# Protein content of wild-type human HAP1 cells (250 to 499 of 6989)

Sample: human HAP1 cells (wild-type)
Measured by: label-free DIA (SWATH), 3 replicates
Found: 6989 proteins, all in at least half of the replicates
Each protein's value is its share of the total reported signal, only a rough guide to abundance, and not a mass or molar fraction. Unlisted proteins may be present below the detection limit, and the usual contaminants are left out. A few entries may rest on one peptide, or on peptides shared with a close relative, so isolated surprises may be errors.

| gene | name | abundance (ppm) | detected in |
| --- | --- | --- | --- |
| GNA13 | Guanine nucleotide-binding protein subunit alpha-13 | 710 | 3/3 |
| FBL | rRNA 2'-O-methyltransferase fibrillarin | 710 | 3/3 |
| SRM | Spermidine synthase | 710 | 3/3 |
| ZC3H14 | Zinc finger CCCH domain-containing protein 14 | 710 | 3/3 |
| TBCD | Tubulin-specific chaperone D | 710 | 3/3 |
| MYH9 | Myosin-9 | 710 | 3/3 |
| TOP2A | DNA topoisomerase 2-alpha | 710 | 3/3 |
| COX4I1 | Cytochrome c oxidase subunit 4 isoform 1, mitochondrial | 710 | 3/3 |
| PDIA6 | Protein disulfide-isomerase A6 | 700 | 3/3 |
| KPNB1 | Importin subunit beta-1 | 700 | 3/3 |
| ILF2 | Interleukin enhancer-binding factor 2 | 700 | 3/3 |
| HNRNPL | Heterogeneous nuclear ribonucleoprotein L | 690 | 3/3 |
| SHMT2 | Serine hydroxymethyltransferase, mitochondrial | 690 | 3/3 |
| KHDRBS1 | KH domain-containing, RNA-binding, signal transduction-associated protein 1 | 690 | 3/3 |
| ACLY | ATP-citrate synthase | 690 | 3/3 |
| ARHGDIA | Rho GDP-dissociation inhibitor 1 | 680 | 3/3 |
| POLD1 | DNA polymerase delta catalytic subunit | 680 | 3/3 |
| TMX1 | Thioredoxin-related transmembrane protein 1 | 680 | 3/3 |
| FEN1 | Flap endonuclease 1 | 670 | 3/3 |
| GLRX3 | Glutaredoxin-3 | 670 | 3/3 |
| DARS1 | Aspartate--tRNA ligase, cytoplasmic | 660 | 3/3 |
| EIF3B | Eukaryotic translation initiation factor 3 subunit B | 660 | 3/3 |
| EEF1B2 | Elongation factor 1-beta | 660 | 3/3 |
| CACYBP | Calcyclin-binding protein | 660 | 3/3 |
| EIF2S1 | Eukaryotic translation initiation factor 2 subunit 1 | 660 | 3/3 |
| ATP5F1D | ATP synthase F(1) complex subunit delta, mitochondrial | 650 | 3/3 |
| SNRPD1 | Small nuclear ribonucleoprotein Sm D1 | 650 | 3/3 |
| AHCTF1 | Protein ELYS | 650 | 3/3 |
| SYNCRIP | Heterogeneous nuclear ribonucleoprotein Q | 650 | 3/3 |
| NUTF2 | Nuclear transport factor 2 | 650 | 3/3 |
| RPL24 | Large ribosomal subunit protein eL24 | 640 | 3/3 |
| ATP5MG | ATP synthase F(0) complex subunit g, mitochondrial | 640 | 3/3 |
| FAM120A | Constitutive coactivator of PPAR-gamma-like protein 1 | 640 | 3/3 |
| MCM3 | DNA replication licensing factor MCM3 | 640 | 3/3 |
| IPO5 | Importin-5 | 630 | 3/3 |
| TUBA8 | Tubulin alpha-8 chain | 630 | 3/3 |
| SMC2 | Structural maintenance of chromosomes protein 2 | 630 | 3/3 |
| ADH5 | Alcohol dehydrogenase class-3 | 630 | 3/3 |
| NME1 | Nucleoside diphosphate kinase A | 630 | 3/3 |
| SNRNP70 | U1 small nuclear ribonucleoprotein 70 kDa | 630 | 3/3 |
| DDX17 | Probable ATP-dependent RNA helicase DDX17 | 630 | 3/3 |
| NUDC | Nuclear migration protein nudC | 620 | 3/3 |
| RUVBL2 | RuvB-like 2 | 620 | 3/3 |
| UBE2D2 | Ubiquitin-conjugating enzyme E2 D2 | 620 | 3/3 |
| SND1 | Staphylococcal nuclease domain-containing protein 1 | 610 | 3/3 |
| ATP5F1C | ATP synthase F(1) complex subunit gamma, mitochondrial | 610 | 3/3 |
| RUVBL1 | RuvB-like 1 | 610 | 3/3 |
| PSME3 | Proteasome activator complex subunit 3 | 600 | 3/3 |
| MCM2 | DNA replication licensing factor MCM2 | 600 | 3/3 |
| PSMB6 | Proteasome subunit beta type-6 | 600 | 3/3 |
| PSMD9 | 26S proteasome non-ATPase regulatory subunit 9 | 600 | 3/3 |
| HSD17B10 | 3-hydroxyacyl-CoA dehydrogenase type-2 | 600 | 3/3 |
| CNN3 | Calponin-3 | 600 | 3/3 |
| PSMC3 | 26S proteasome regulatory subunit 6A | 600 | 3/3 |
| SUMO2 | Small ubiquitin-related modifier 2 | 600 | 3/3 |
| HDAC1 | Histone deacetylase 1 | 590 | 3/3 |
| BTF3 | Transcription factor BTF3 | 590 | 3/3 |
| SOD1 | Superoxide dismutase [Cu-Zn] | 590 | 3/3 |
| MCM5 | DNA replication licensing factor MCM5 | 590 | 3/3 |
| EIF3F | Eukaryotic translation initiation factor 3 subunit F | 590 | 3/3 |
| SSRP1 | FACT complex subunit SSRP1 | 580 | 3/3 |
| PTGES3 | Prostaglandin E synthase 3 | 580 | 3/3 |
| ELAVL1 | ELAV-like protein 1 | 580 | 3/3 |
| ETF1 | Eukaryotic peptide chain release factor subunit 1 | 570 | 3/3 |
| FLNC | Filamin-C | 570 | 3/3 |
| PSMB7 | Proteasome subunit beta type-7 | 570 | 3/3 |
| WDR1 | WD repeat-containing protein 1 | 570 | 3/3 |
| ACTA1 | Actin, alpha skeletal muscle | 570 | 3/3 |
| ATP1A1 | Sodium/potassium-transporting ATPase subunit alpha-1 | 570 | 3/3 |
| SERPINH1 | Serpin H1 | 570 | 3/3 |
| MTHFD1 | C-1-tetrahydrofolate synthase, cytoplasmic | 560 | 3/3 |
| BCAP31 | B-cell receptor-associated protein 31 | 560 | 3/3 |
| PSMA3 | Proteasome subunit alpha type-3 | 560 | 3/3 |
| CSE1L | Exportin-2 | 560 | 3/3 |
| RAB1A | Ras-related protein Rab-1A | 560 | 3/3 |
| GART | Trifunctional purine biosynthetic protein adenosine-3 | 560 | 3/3 |
| SARS1 | Serine--tRNA ligase, cytoplasmic | 560 | 3/3 |
| EIF2S2 | Eukaryotic translation initiation factor 2 subunit 2 | 560 | 3/3 |
| HSPH1 | Heat shock protein 105 kDa | 560 | 3/3 |
| HSPA4 | Heat shock 70 kDa protein 4 | 550 | 3/3 |
| TARS1 | Threonine--tRNA ligase 1, cytoplasmic | 550 | 3/3 |
| ATP5PO | ATP synthase peripheral stalk subunit OSCP, mitochondrial | 550 | 3/3 |
| PRKDC | DNA-dependent protein kinase catalytic subunit | 550 | 3/3 |
| EIF6 | Eukaryotic translation initiation factor 6 | 550 | 3/3 |
| SHTN1 | Shootin-1 | 550 | 3/3 |
| DDT | D-dopachrome decarboxylase | 550 | 3/3 |
| PRDX5 | Peroxiredoxin-5, mitochondrial | 550 | 3/3 |
| RPS11 | Small ribosomal subunit protein uS17 | 540 | 3/3 |
| LRPPRC | Leucine-rich PPR motif-containing protein, mitochondrial | 540 | 3/3 |
| DDX3X | ATP-dependent RNA helicase DDX3X | 540 | 3/3 |
| PSMB4 | Proteasome subunit beta type-4 | 540 | 3/3 |
| SAR1A | Small COPII coat GTPase SAR1A | 540 | 3/3 |
| DDOST | Dolichyl-diphosphooligosaccharide--protein glycosyltransferase 48 kDa subunit | 530 | 3/3 |
| SNU13 | NHP2-like protein 1 | 530 | 3/3 |
| PSMB1 | Proteasome subunit beta type-1 | 530 | 3/3 |
| ATIC | Bifunctional purine biosynthesis protein ATIC | 530 | 3/3 |
| STON2 | Stonin-2 | 530 | 3/3 |
| EIF3A | Eukaryotic translation initiation factor 3 subunit A | 530 | 3/3 |
| PCM1 | Pericentriolar material 1 protein | 530 | 3/3 |
| EIF3C | Eukaryotic translation initiation factor 3 subunit C | 520 | 3/3 |
| RAB5C | Ras-related protein Rab-5C | 520 | 3/3 |
| GMPS | GMP synthase [glutamine-hydrolyzing] | 520 | 3/3 |
| EIF5 | Eukaryotic translation initiation factor 5 | 520 | 3/3 |
| EIF4G1 | Eukaryotic translation initiation factor 4 gamma 1 | 520 | 3/3 |
| MATR3 | Matrin-3 | 520 | 3/3 |
| RAC1 | Ras-related C3 botulinum toxin substrate 1 | 520 | 3/3 |
| DNAJA1 | DnaJ homolog subfamily A member 1 | 520 | 3/3 |
| MSN | Moesin | 520 | 3/3 |
| ACTN4 | Alpha-actinin-4 | 510 | 3/3 |
| RAP1A | Ras-related protein Rap-1A | 510 | 3/3 |
| ACAT2 | Acetyl-CoA acetyltransferase, cytosolic | 510 | 3/3 |
| ERP29 | Endoplasmic reticulum resident protein 29 | 510 | 3/3 |
| TOP1 | DNA topoisomerase 1 | 510 | 3/3 |
| VCL | Vinculin | 510 | 3/3 |
| EIF3I | Eukaryotic translation initiation factor 3 subunit I | 510 | 3/3 |
| MCM4 | DNA replication licensing factor MCM4 | 510 | 3/3 |
| ARPC4 | Actin-related protein 2/3 complex subunit 4 | 500 | 3/3 |
| CBS | Cystathionine beta-synthase | 500 | 3/3 |
| RCC1 | Regulator of chromosome condensation | 500 | 3/3 |
| PSMB2 | Proteasome subunit beta type-2 | 500 | 3/3 |
| USP14 | Ubiquitin carboxyl-terminal hydrolase 14 | 500 | 3/3 |
| FDPS | Farnesyl pyrophosphate synthase | 500 | 3/3 |
| TMPO | Lamina-associated polypeptide 2, isoform alpha | 490 | 3/3 |
| HPRT1 | Hypoxanthine-guanine phosphoribosyltransferase | 490 | 3/3 |
| PSMA5 | Proteasome subunit alpha type-5 | 490 | 3/3 |
| FUBP1 | Far upstream element-binding protein 1 | 490 | 3/3 |
| DPYSL2 | Dihydropyrimidinase-related protein 2 | 490 | 3/3 |
| LGALS1 | Galectin-1 | 490 | 3/3 |
| SEPTIN2 | Septin-2 | 490 | 3/3 |
| PRKCSH | Glucosidase 2 subunit beta | 490 | 3/3 |
| ARF5 | ADP-ribosylation factor 5 | 490 | 3/3 |
| XPNPEP3 | Xaa-Pro aminopeptidase 3 | 490 | 3/3 |
| AK2 | Adenylate kinase 2, mitochondrial | 490 | 3/3 |
| PAFAH1B2 | Platelet-activating factor acetylhydrolase IB subunit alpha2 | 480 | 3/3 |
| AKAP12 | A-kinase anchor protein 12 | 480 | 3/3 |
| DHX29 | ATP-dependent RNA helicase DHX29 | 480 | 3/3 |
| TELO2 | Telomere length regulation protein TEL2 homolog | 480 | 3/3 |
| NACA | Nascent polypeptide-associated complex subunit alpha, muscle-specific form | 480 | 3/3 |
| RPL17 | Large ribosomal subunit protein uL22 | 480 | 3/3 |
| APRT | Adenine phosphoribosyltransferase | 480 | 3/3 |
| MAP4 | Microtubule-associated protein 4 | 470 | 3/3 |
| HNRNPH3 | Heterogeneous nuclear ribonucleoprotein H3 | 470 | 3/3 |
| AHSA1 | Activator of 90 kDa heat shock protein ATPase homolog 1 | 470 | 3/3 |
| TCAF1 | TRPM8 channel-associated factor 1 | 470 | 3/3 |
| TMLHE | Trimethyllysine dioxygenase, mitochondrial | 470 | 3/3 |
| ETFB | Electron transfer flavoprotein subunit beta | 470 | 3/3 |
| EIF3E | Eukaryotic translation initiation factor 3 subunit E | 470 | 3/3 |
| SUMO1 | Small ubiquitin-related modifier 1 | 460 | 3/3 |
| YWHAH | 14-3-3 protein eta | 460 | 3/3 |
| DSTN | Destrin | 460 | 3/3 |
| SRSF1 | Serine/arginine-rich splicing factor 1 | 460 | 3/3 |
| PPP2CB | Serine/threonine-protein phosphatase 2A catalytic subunit beta isoform | 460 | 3/3 |
| SF3B3 | Splicing factor 3B subunit 3 | 460 | 3/3 |
| SYNE2 | Nesprin-2 | 460 | 3/3 |
| SOX2 | Transcription factor SOX-2 | 460 | 3/3 |
| BLMH | Bleomycin hydrolase | 460 | 3/3 |
| PSMA2 | Proteasome subunit alpha type-2 | 460 | 3/3 |
| STRAP | Serine-threonine kinase receptor-associated protein | 460 | 3/3 |
| FARSB | Phenylalanine--tRNA ligase beta subunit | 450 | 3/3 |
| ANXA6 | Annexin A6 | 450 | 3/3 |
| RAD23B | UV excision repair protein RAD23 homolog B | 450 | 3/3 |
| PSMD8 | 26S proteasome non-ATPase regulatory subunit 8 | 450 | 3/3 |
| CAPZB | F-actin-capping protein subunit beta | 450 | 3/3 |
| CSDE1 | Cold shock domain-containing protein E1 | 450 | 3/3 |
| MAT2A | S-adenosylmethionine synthase isoform type-2 | 450 | 3/3 |
| PPP1CA | Serine/threonine-protein phosphatase PP1-alpha catalytic subunit | 450 | 3/3 |
| SAFB | Scaffold attachment factor B1 | 450 | 3/3 |
| PTPN23 | Tyrosine-protein phosphatase non-receptor type 23 | 440 | 3/3 |
| PSMA6 | Proteasome subunit alpha type-6 | 440 | 3/3 |
| PRPF19 | Pre-mRNA-processing factor 19 | 440 | 3/3 |
| CAMSAP3 | Calmodulin-regulated spectrin-associated protein 3 | 440 | 3/3 |
| IGF2BP1 | Insulin-like growth factor 2 mRNA-binding protein 1 | 440 | 3/3 |
| DDX6 | Probable ATP-dependent RNA helicase DDX6 | 440 | 3/3 |
| PYGL | Glycogen phosphorylase, liver form | 440 | 3/3 |
| MYH10 | Myosin-10 | 440 | 3/3 |
| MCM7 | DNA replication licensing factor MCM7 | 440 | 3/3 |
| SAE1 | SUMO-activating enzyme subunit 1 | 430 | 3/3 |
| DHX15 | ATP-dependent RNA helicase DHX15 | 430 | 3/3 |
| PSMB3 | Proteasome subunit beta type-3 | 430 | 3/3 |
| ABCB6 | ATP-binding cassette sub-family B member 6 | 430 | 3/3 |
| SNRPE | Small nuclear ribonucleoprotein E | 430 | 3/3 |
| EIF2S3 | Eukaryotic translation initiation factor 2 subunit 3 | 430 | 3/3 |
| COMMD4 | COMM domain-containing protein 4 | 430 | 3/3 |
| EMC1 | ER membrane protein complex subunit 1 | 430 | 3/3 |
| SNRPB2 | U2 small nuclear ribonucleoprotein B'' | 430 | 3/3 |
| SEPTIN9 | Septin-9 | 430 | 3/3 |
| DUT | Deoxyuridine 5'-triphosphate nucleotidohydrolase, mitochondrial | 430 | 3/3 |
| LAMP1 | Lysosome-associated membrane glycoprotein 1 | 430 | 3/3 |
| HMGCS1 | Hydroxymethylglutaryl-CoA synthase, cytoplasmic | 430 | 3/3 |
| PCMT1 | Protein-L-isoaspartate(D-aspartate) O-methyltransferase | 430 | 3/3 |
| RPS10 | Small ribosomal subunit protein eS10 | 430 | 3/3 |
| MKI67 | Proliferation marker protein Ki-67 | 430 | 3/3 |
| PLEC | Plectin | 430 | 3/3 |
| APEX1 | DNA repair nuclease/redox regulator APEX1 | 420 | 3/3 |
| XPO1 | Exportin-1 | 420 | 3/3 |
| GNB1 | Guanine nucleotide-binding protein G(I)/G(S)/G(T) subunit beta-1 | 420 | 3/3 |
| HNRNPA0 | Heterogeneous nuclear ribonucleoprotein A0 | 420 | 3/3 |
| SUPT16H | FACT complex subunit SPT16 | 420 | 3/3 |
| KARS1 | Lysine--tRNA ligase | 420 | 3/3 |
| EIF3D | Eukaryotic translation initiation factor 3 subunit D | 420 | 3/3 |
| OAT | Ornithine aminotransferase, mitochondrial | 420 | 3/3 |
| TXNRD1 | Thioredoxin reductase 1, cytoplasmic | 420 | 3/3 |
| LMNB2 | Lamin-B2 | 420 | 3/3 |
| SLC3A2 | Amino acid transporter heavy chain SLC3A2 | 420 | 3/3 |
| PEBP1 | Phosphatidylethanolamine-binding protein 1 | 420 | 3/3 |
| PSMC1 | 26S proteasome regulatory subunit 4 | 410 | 3/3 |
| PDIA4 | Protein disulfide-isomerase A4 | 410 | 3/3 |
| DLST | Dihydrolipoyllysine-residue succinyltransferase component of 2-oxoglutarate dehydrogenase complex, mitochondrial | 410 | 3/3 |
| GTPBP4 | GTP-binding protein 4 | 410 | 3/3 |
| PSMC5 | 26S proteasome regulatory subunit 8 | 410 | 3/3 |
| TRA2B | Transformer-2 protein homolog beta | 410 | 3/3 |
| CAPRIN1 | Caprin-1 | 410 | 3/3 |
| EWSR1 | RNA-binding protein EWS | 400 | 3/3 |
| YARS1 | Tyrosine--tRNA ligase, cytoplasmic | 400 | 3/3 |
| RBBP4 | Histone-binding protein RBBP4 | 400 | 3/3 |
| EIF3K | Eukaryotic translation initiation factor 3 subunit K | 400 | 3/3 |
| ACAT1 | Acetyl-CoA acetyltransferase, mitochondrial | 400 | 3/3 |
| HNRNPAB | Heterogeneous nuclear ribonucleoprotein A/B | 400 | 3/3 |
| SPTBN1 | Spectrin beta chain, non-erythrocytic 1 | 390 | 3/3 |
| PRMT5 | Protein arginine N-methyltransferase 5 | 390 | 3/3 |
| SRRM2 | Serine/arginine repetitive matrix protein 2 | 390 | 3/3 |
| IDH1 | Isocitrate dehydrogenase [NADP] cytoplasmic | 390 | 3/3 |
| UBE2K | Ubiquitin-conjugating enzyme E2 K | 390 | 3/3 |
| SEPTIN11 | Septin-11 | 390 | 3/3 |
| LAP3 | Cytosol aminopeptidase | 390 | 3/3 |
| PPP1CC | Serine/threonine-protein phosphatase PP1-gamma catalytic subunit | 390 | 3/3 |
| MORF4L2 | Mortality factor 4-like protein 2 | 390 | 3/3 |
| AARS1 | Alanine--tRNA ligase, cytoplasmic | 390 | 3/3 |
| MCM6 | DNA replication licensing factor MCM6 | 390 | 3/3 |
| PSMD2 | 26S proteasome non-ATPase regulatory subunit 2 | 390 | 3/3 |
| FH | Fumarate hydratase, mitochondrial | 390 | 3/3 |
| SNRPD3 | Small nuclear ribonucleoprotein Sm D3 | 390 | 3/3 |
| STT3A | Dolichyl-diphosphooligosaccharide--protein glycosyltransferase subunit STT3A | 390 | 3/3 |
| CAD | Multifunctional protein CAD | 390 | 3/3 |
| KPNA7 | Importin subunit alpha-8 | 390 | 2/3 |
| NARS1 | Asparagine--tRNA ligase, cytoplasmic | 390 | 3/3 |
| GPC4 | Glypican-4 | 380 | 3/3 |
| RTN4 | Reticulon-4 | 380 | 3/3 |
| RBM39 | RNA-binding protein 39 | 380 | 3/3 |
| PUF60 | Poly(U)-binding-splicing factor PUF60 | 380 | 3/3 |
| ANP32A | Acidic leucine-rich nuclear phosphoprotein 32 family member A | 380 | 3/3 |
| NPEPPS | Puromycin-sensitive aminopeptidase | 380 | 3/3 |
| VARS1 | Valine--tRNA ligase | 380 | 3/3 |
| MB21D2 | Nucleotidyltransferase MB21D2 | 380 | 3/3 |
| TIGAR | Fructose-2,6-bisphosphatase TIGAR | 380 | 3/3 |
| SRP14 | Signal recognition particle 14 kDa protein | 370 | 3/3 |
| ATP5PB | ATP synthase peripheral stalk subunit b, mitochondrial | 370 | 3/3 |
| GARS1 | Glycine--tRNA ligase | 370 | 3/3 |
| MRTO4 | mRNA turnover protein 4 homolog | 370 | 3/3 |
| BCAT1 | Branched-chain-amino-acid aminotransferase, cytosolic | 370 | 3/3 |